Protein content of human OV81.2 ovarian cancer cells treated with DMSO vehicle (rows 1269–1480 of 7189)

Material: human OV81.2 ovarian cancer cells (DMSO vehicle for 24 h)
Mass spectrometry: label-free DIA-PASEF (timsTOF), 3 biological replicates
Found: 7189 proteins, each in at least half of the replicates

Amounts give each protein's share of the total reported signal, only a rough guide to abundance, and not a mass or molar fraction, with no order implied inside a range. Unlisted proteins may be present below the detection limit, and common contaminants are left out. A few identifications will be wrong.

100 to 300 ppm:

| gene | description |
| --- | --- |
| AASDHPPT | L-aminoadipate-semialdehyde dehydrogenase-phosphopantetheinyl transferase |
| ACADM | Medium-chain specific acyl-CoA dehydrogenase, mitochondrial |
| ACOT13 | Acyl-coenzyme A thioesterase 13 |
| ADAR | Double-stranded RNA-specific adenosine deaminase |
| ADI1 | Acireductone dioxygenase |
| AKR1A1 | Aldo-keto reductase family 1 member A1 |
| ALDH1B1 | Aldehyde dehydrogenase X, mitochondrial |
| ALDH7A1 | Alpha-aminoadipic semialdehyde dehydrogenase |
| AP3M1 | AP-3 complex subunit mu-1 |
| AQR | RNA helicase aquarius |
| ARCN1 | Coatomer subunit delta |
| ARGLU1 | Arginine and glutamate-rich protein 1 |
| ARL6IP5 | PRA1 family protein 3 |
| ARL8A | ADP-ribosylation factor-like protein 8A |
| ARMT1 | Damage-control phosphatase ARMT1 |
| ATAD3B | ATPase family AAA domain-containing protein 3B |
| ATF7IP | Activating transcription factor 7-interacting protein 1 |
| ATL3 | Atlastin-3 |
| ATP6V0D1 | V-type proton ATPase subunit d 1 |
| BAG2 | BAG family molecular chaperone regulator 2 |
| BLOC1S6 | Biogenesis of lysosome-related organelles complex 1 subunit 6 |
| BZW2 | eIF5-mimic protein 1 |
| CAP2 | Adenylyl cyclase-associated protein 2 |
| CARS1 | Cysteine--tRNA ligase, cytoplasmic |
| CCDC124 | Coiled-coil domain-containing protein 124 |
| CCDC47 | PAT complex subunit CCDC47 |
| CCDC88A | Girdin |
| CD2AP | CD2-associated protein |
| CDC5L | Cell division cycle 5-like protein |
| CEBPZ | CCAAT/enhancer-binding protein zeta |
| CEPT1 | Choline/ethanolaminephosphotransferase 1 |
| CHMP2A | Charged multivesicular body protein 2a |
| CKAP4 | Cytoskeleton-associated protein 4 |
| CKAP5 | Cytoskeleton-associated protein 5 |
| CLINT1 | Clathrin interactor 1 |
| CLTB | Clathrin light chain B |
| CNDP2 | Cytosolic non-specific dipeptidase |
| CNPY2 | Protein canopy homolog 2 |
| COPS6 | COP9 signalosome complex subunit 6 |
| COPZ1 | Coatomer subunit zeta-1 |
| COX7A2L | Cytochrome c oxidase subunit 7A2-like, mitochondrial |
| CPOX | Oxygen-dependent coproporphyrinogen-III oxidase, mitochondrial |
| CSNK2B | Casein kinase II subunit beta |
| DARS2 | Aspartate--tRNA ligase, mitochondrial |
| DDX49 | Probable ATP-dependent RNA helicase DDX49 |
| DLG1 | Disks large homolog 1 |
| DNAJC9 | DnaJ homolog subfamily C member 9 |
| EIF2B3 | Translation initiation factor eIF2B subunit gamma |
| EMC1 | ER membrane protein complex subunit 1 |
| ENAH | Protein enabled homolog |
| EPHB3 | Ephrin type-B receptor 3 |
| ERH | Enhancer of rudimentary homolog |
| EXOSC10 | Exosome complex component 10 |
| FAF2 | FAS-associated factor 2 |
| FBXO11 | F-box only protein 11 |
| FKBP8 | Peptidyl-prolyl cis-trans isomerase FKBP8 |
| FLNB | Filamin-B |
| FZD6 | Frizzled-6 |
| GAPVD1 | GTPase-activating protein and VPS9 domain-containing protein 1 |
| GEMIN5 | Gem-associated protein 5 |
| GPS1 | COP9 signalosome complex subunit 1 |
| GTF2E2 | Transcription initiation factor IIE subunit beta |
| H1-5 | Histone H1.5 |
| HEBP1 | Heme-binding protein 1 |
| HK1 | Hexokinase-1 |
| HMGN5 | High mobility group nucleosome-binding domain-containing protein 5 |
| HSD17B10 | 3-hydroxyacyl-CoA dehydrogenase type-2 |
| HSD17B12 | Very-long-chain 3-oxoacyl-CoA reductase |
| HSPA14 | Heat shock 70 kDa protein 14 |
| ILKAP | Integrin-linked kinase-associated serine/threonine phosphatase 2C |
| IMPA1 | Inositol monophosphatase 1 |
| IPO11 | Importin-11 |
| ISOC1 | Isochorismatase domain-containing protein 1 |
| JAKMIP3 | Janus kinase and microtubule-interacting protein 3 |
| KIF5B | Kinesin-1 heavy chain |
| KNL1 | Outer kinetochore KNL1 complex subunit KNL1 |
| KRR1 | KRR1 small subunit processome component homolog |
| LANCL1 | Glutathione S-transferase LANCL1 |
| LBR | Delta(14)-sterol reductase LBR |
| LETM1 | Mitochondrial proton/calcium exchanger protein |
| LIN7C | Protein lin-7 homolog C |
| LRPAP1 | Alpha-2-macroglobulin receptor-associated protein |
| LSM3 | U6 snRNA-associated Sm-like protein LSm3 |
| LYAR | Cell growth-regulating nucleolar protein |
| MCMBP | Mini-chromosome maintenance complex-binding protein |
| MRE11 | Double-strand break repair protein MRE11 |
| MRPL13 | Large ribosomal subunit protein uL13m |
| MRPL17 | Large ribosomal subunit protein bL17m |
| MRPL38 | Large ribosomal subunit protein mL38 |
| MRPL50 | Large ribosomal subunit protein mL50 |
| MRPL53 | Large ribosomal subunit protein mL53 |
| MSH3 | DNA mismatch repair protein Msh3 |
| MTUS1 | Microtubule-associated tumor suppressor 1 |
| MYDGF | Myeloid-derived growth factor |
| NDUFA6 | NADH dehydrogenase [ubiquinone] 1 alpha subcomplex subunit 6 |
| NDUFA8 | NADH dehydrogenase [ubiquinone] 1 alpha subcomplex subunit 8 |
| NHP2 | H/ACA ribonucleoprotein complex subunit 2 |
| NIFK | MKI67 FHA domain-interacting nucleolar phosphoprotein |
| NMD3 | 60S ribosomal export protein NMD3 |
| NOC2L | Nucleolar complex protein 2 homolog |
| NOMO1 | BOS complex subunit NOMO1 |
| NOP58 | Nucleolar protein 58 |
| NPM3 | Nucleoplasmin-3 |
| NRBP1 | Nuclear receptor-binding protein |
| NT5C2 | Cytosolic purine 5'-nucleotidase |
| NUP107 | Nuclear pore complex protein Nup107 |
| NUP133 | Nuclear pore complex protein Nup133 |
| NUP160 | Nuclear pore complex protein Nup160 |
| NUP188 | Nucleoporin NUP188 |
| OGDH | 2-oxoglutarate dehydrogenase complex component E1 |
| OGFR | Opioid growth factor receptor |
| PCK2 | Phosphoenolpyruvate carboxykinase [GTP], mitochondrial |
| PDCD10 | Programmed cell death protein 10 |
| PDCD6 | Programmed cell death protein 6 |
| PDS5A | Sister chromatid cohesion protein PDS5 homolog A |
| PGM2 | Phosphopentomutase |
| PGP | Glycerol-3-phosphate phosphatase |
| PHF5A | PHD finger-like domain-containing protein 5A |
| PIP4K2C | Phosphatidylinositol 5-phosphate 4-kinase type-2 gamma |
| PITPNB | Phosphatidylinositol transfer protein beta isoform |
| PITPNM1 | Membrane-associated phosphatidylinositol transfer protein 1 |
| PLAA | Phospholipase A-2-activating protein |
| PLEKHF1 | Pleckstrin homology domain-containing family F member 1 |
| PLPBP | Pyridoxal phosphate homeostasis protein |
| PNPT1 | Polyribonucleotide nucleotidyltransferase 1, mitochondrial |
| POFUT1 | GDP-fucose protein O-fucosyltransferase 1 |
| POLR1C | DNA-directed RNA polymerases I and III subunit RPAC1 |
| POLR2B | DNA-directed RNA polymerase II subunit RPB2 |
| POLR2H | DNA-directed RNA polymerases I, II, and III subunit RPABC3 |
| PPIE | Peptidyl-prolyl cis-trans isomerase E |
| PPIF | Peptidyl-prolyl cis-trans isomerase F, mitochondrial |
| PPP2R2A | Serine/threonine-protein phosphatase 2A 55 kDa regulatory subunit B alpha isoform |
| PPP2R5C | Serine/threonine-protein phosphatase 2A 56 kDa regulatory subunit gamma isoform |
| PRIM1 | DNA primase small subunit |
| PRKCI | Protein kinase C iota type |
| PRPF3 | U4/U6 small nuclear ribonucleoprotein Prp3 |
| PSPH | Phosphoserine phosphatase |
| PTCD3 | Small ribosomal subunit protein mS39 |
| RAB14 | Ras-related protein Rab-14 |
| RAB5C | Ras-related protein Rab-5C |
| RANGAP1 | Ran GTPase-activating protein 1 |
| RAP2B | Ras-related protein Rap-2b |
| RBBP4 | Histone-binding protein RBBP4 |
| RBM28 | RNA-binding protein 28 |
| RDH10 | Retinol dehydrogenase 10 |
| RDX | Radixin |
| RIC8A | Chaperone Ric-8A |
| RRBP1 | Ribosome-binding protein 1 |
| RRP1 | Ribosomal RNA processing protein 1 homolog A |
| RRP9 | U3 small nucleolar RNA-interacting protein 2 |
| RSL24D1 | Probable ribosome biogenesis protein RLP24 |
| S100A11 | Protein S100-A11 |
| SACM1L | Phosphatidylinositol-3-phosphatase SAC1 |
| SART1 | U4/U6.U5 tri-snRNP-associated protein 1 |
| SCARB2 | Lysosome membrane protein 2 |
| SCFD1 | Sec1 family domain-containing protein 1 |
| SEC61A1 | Protein transport protein Sec61 subunit alpha isoform 1 |
| SEPTIN9 | Septin-9 |
| SERPINB9 | Serpin B9 |
| SH3GLB1 | Endophilin-B1 |
| SLC25A22 | Mitochondrial glutamate carrier 1 |
| SMCHD1 | Structural maintenance of chromosomes flexible hinge domain-containing protein 1 |
| SNX2 | Sorting nexin-2 |
| SNX27 | Sorting nexin-27 |
| SORD | Sorbitol dehydrogenase |
| SPAG9 | C-Jun-amino-terminal kinase-interacting protein 4 |
| SPART | Spartin |
| SRPK1 | SRSF protein kinase 1 |
| SSU72 | RNA polymerase II subunit A C-terminal domain phosphatase SSU72 |
| STX4 | Syntaxin-4 |
| STXBP2 | Syntaxin-binding protein 2 |
| SUPT5H | Transcription elongation factor SPT5 |
| SUPT6H | Transcription elongation factor SPT6 |
| TAGLN2 | Transgelin-2 |
| TANC1 | Protein TANC1 |
| TAP2 | Antigen peptide transporter 2 |
| TBL3 | Transducin beta-like protein 3 |
| TBRG4 | FAST kinase domain-containing protein 4 |
| TCERG1 | Transcription elongation regulator 1 |
| TIA1 | Cytotoxic granule associated RNA binding protein TIA1 |
| TIMM10 | Mitochondrial import inner membrane translocase subunit Tim10 |
| TIMM50 | Mitochondrial import inner membrane translocase subunit TIM50 |
| TKTL2 | Transketolase-like protein 2 |
| TMED7 | Transmembrane emp24 domain-containing protein 7 |
| TMEM33 | Transmembrane protein 33 |
| TOMM40 | Mitochondrial import receptor subunit TOM40 homolog |
| TSN | Translin |
| TTC1 | Tetratricopeptide repeat protein 1 |
| TUBB2A | Tubulin beta-2A chain |
| TWF2 | Twinfilin-2 |
| TXLNA | Alpha-taxilin |
| TXN2 | Thioredoxin, mitochondrial |
| UBE2G1 | Ubiquitin-conjugating enzyme E2 G1 |
| UBE2Q1 | Ubiquitin-conjugating enzyme E2 Q1 |
| UBE2S | Ubiquitin-conjugating enzyme E2 S |
| UBTF | Nucleolar transcription factor 1 |
| UFD1 | Ubiquitin recognition factor in ER-associated degradation protein 1 |
| UGDH | UDP-glucose 6-dehydrogenase |
| UMPS | Uridine 5'-monophosphate synthase |
| UPF1 | Regulator of nonsense transcripts 1 |
| UQCRFS1 | Cytochrome b-c1 complex subunit Rieske, mitochondrial |
| USP8 | Ubiquitin carboxyl-terminal hydrolase 8 |
| UTP18 | U3 small nucleolar RNA-associated protein 18 homolog |
| VPS26A | Vacuolar protein sorting-associated protein 26A |
| WDR3 | WD repeat-containing protein 3 |
| WDR36 | WD repeat-containing protein 36 |
| XPO5 | Exportin-5 |
| XPOT | Exportin-T |
| XRCC1 | DNA repair protein XRCC1 |
| ZC3H15 | Zinc finger CCCH domain-containing protein 15 |
| ZFHX4 | Zinc finger homeobox protein 4 |
| ZZEF1 | Zinc finger ZZ-type and EF-hand domain-containing protein 1 |